# Bos taurus DDHD2 – DDHD domain containing 2 [F1MSS2]

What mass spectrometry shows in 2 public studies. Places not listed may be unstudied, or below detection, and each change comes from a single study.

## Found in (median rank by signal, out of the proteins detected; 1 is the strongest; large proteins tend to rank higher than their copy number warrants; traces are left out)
embryo [#960 of 1700 (1 study)]
4-6 cell embryo [#970 of 1600 (1 study)]
8-12 cell embryo [#1000 of 1600 (1 study)]